Aminopeptidase (TCDM_05225), Trypanosoma cruzi

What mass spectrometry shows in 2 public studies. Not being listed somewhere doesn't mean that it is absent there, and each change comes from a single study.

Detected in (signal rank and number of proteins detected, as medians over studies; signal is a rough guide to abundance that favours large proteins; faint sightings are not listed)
- cultured cells (Trypanosoma cruzi with Rattus norvegicus) — rank 120 of 3100 (1 study)
- cultured cells — rank 590 of 3400 (2 studies, 560 to 620)

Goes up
- amastigotes vs epimastigotes — Trypanosoma cruzi Sylvio X10 amastigotes purified from infected H9-C2 cardiomyocyte cultures vs Trypanosoma cruzi Sylvio X10 epimastigotes from axenic culture — 3.3-fold (n=4)
- cell-derived trypomastigotes vs epimastigotes — Trypanosoma cruzi Sylvio X10 cell culture-derived trypomastigotes from infected H9-C2 cardiomyocyte cultures vs Trypanosoma cruzi Sylvio X10 epimastigotes from axenic culture — 1.6-fold (n=4)